Mus musculus Erbb3 (Receptor tyrosine-protein kinase erbB-3) [Q61526]

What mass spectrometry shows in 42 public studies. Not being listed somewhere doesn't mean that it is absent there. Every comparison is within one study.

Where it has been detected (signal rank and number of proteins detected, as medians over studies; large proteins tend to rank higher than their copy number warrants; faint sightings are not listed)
  colon epithelial cells; #1700 of 6800 (3 studies, 1500 to 3100)
  colon epithelium (Mus musculus with Citrobacter rodentium); #2000 of 6300 (1 study)
  B16-F10 cells; #2500 of 7400 (1 study)
  intestine; #1500 of 2600 (1 study)
  intestinal epithelial cells; #3100 of 7300 (1 study)
  small intestine epithelium; #2600 of 4900 (1 study)
  ileum; #3100 of 6100 (1 study)
  small intestine; #3100 of 6000 (2 studies, 2900 to 3300)
  hepatocytes; #3800 of 7100 (2 studies, 3400 to 4100)
  liver; #4200 of 7300 (12 studies, middle half 3400 to 4600)
  lung; #4800 of 9400 (2 studies, 3500 to 6100)
  jejunum; #4400 of 7600 (2 studies, 3100 to 5600)
  sciatic nerve; #4200 of 7000 (3 studies, 4100 to 4900)
  proximal colon; #3900 of 5900 (1 study)
  distal colon; #3900 of 6000 (1 study)
  dorsal root ganglion; #5200 of 8800 (2 studies, 5100 to 5300)
  colon; #5300 of 8200 (2 studies, 5000 to 5600)
  hepatoma cells; #5600 of 8600 (1 study)
  kidney; #6700 of 11000 (1 study)
  brain; #6600 of 9900 (1 study)

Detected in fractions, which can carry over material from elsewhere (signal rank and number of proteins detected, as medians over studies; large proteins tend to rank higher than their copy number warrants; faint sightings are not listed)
  intestine, integral membranes; #510 of 1900 (1 study)

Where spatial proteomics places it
  plasma membrane; E14TG2a cells

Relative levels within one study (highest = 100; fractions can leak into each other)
  fractions of 4T1 cells: motile vesicles 100, large extracellular vesicles 17, small extracellular vesicles 15, 2800 g pellet 11, down to blebbisomes 8

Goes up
  differentiated enterocyte-like state (Wnt inhibition with IWP-2) vs crypt-like state (Wnt stimulation with CHIR99021), in mini-gut organoids grown from mouse Lgr5+ intestinal stem cells in Matrigel: 2.9× (n=3)
  differentiated (Wnt inhibition, IWP-2) vs crypt-like (Wnt stimulation, CHIR99021), in mini-gut organoids grown in Matrigel from mouse Lgr5+ intestinal stem cells: 3× (n=3)
  NPLC0393 vs no NPLC0393, both with CCl4, in liver of male C57BL/6 mice: 1.4× (n=3)

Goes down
  T-cadherin siRNA vs control siRNA, in C2C12 mouse myotubes: 1.7× (n=4)
  CCl4 vs olive oil control, in liver of male C57BL/6 mice: 1.6× (n=3)

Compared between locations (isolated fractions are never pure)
  MoVes vs small EVs, in extracellular vesicles from mouse 4T1 breast cancer cells: 6.5× higher (n=3)
  MoVes vs large EVs, in extracellular vesicles from mouse 4T1 breast cancer cells: 4.4× higher (n=3)
  kidney vs liver, ZT4, in Mus musculus nuclear extract: 2.4× lower (n=3)
  kidney vs liver, ZT7, in Mus musculus nuclear extract: 2.4× lower (n=3)
  kidney vs liver, ZT10, in Mus musculus nuclear extract: 3.6× lower (n=3)
  lung vs liver, ZT7, in Mus musculus nuclear extract: 1.8× lower (n=3)

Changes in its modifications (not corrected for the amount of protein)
  S684 phosphorylation (Q61526): long-acting glucagon analogue vs vehicle, chow diet, in liver of mice: 2.6× lower (n=4)
  Y1325 phosphotyrosine (Q61526): Fgfr2 lacking exon 18 vs full-length Fgfr2, in mouse NMuMG mammary epithelial cells stably expressing the indicated construct: quantified only in Fgfr2-FL (n=3)